## Rattus norvegicus Rundc3b (RUN domain-containing protein 3B) [Q3B7K9]

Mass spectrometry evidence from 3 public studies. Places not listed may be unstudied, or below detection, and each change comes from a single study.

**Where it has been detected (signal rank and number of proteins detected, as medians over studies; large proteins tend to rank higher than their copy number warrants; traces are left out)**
lateral septum: rank 2200 of 3800 (1 study)
INS-1E cells: rank 4200 of 10000 (1 study)
cultured neuronal cells: rank 4100 of 6300 (1 study)

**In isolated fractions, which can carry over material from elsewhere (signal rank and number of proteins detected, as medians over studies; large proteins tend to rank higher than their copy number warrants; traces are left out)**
INS-1E cells, membranes: rank 2600 of 9300 (1 study)
INS-1E cells, nucleus: rank 2700 of 9300 (1 study)

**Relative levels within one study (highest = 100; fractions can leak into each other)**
fractions of INS-1E cells: membranes 100, nucleus 95, whole 50, cytoplasm 9

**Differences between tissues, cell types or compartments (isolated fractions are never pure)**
cytoplasm vs total lysate — Rattus norvegicus INS-1E cells — 7.3-fold lower (n=3)
membrane fraction vs total lysate — Rattus norvegicus INS-1E cells — 1.6-fold higher (n=3)
nucleus vs total lysate — Rattus norvegicus INS-1E cells — 1.8-fold higher (n=3)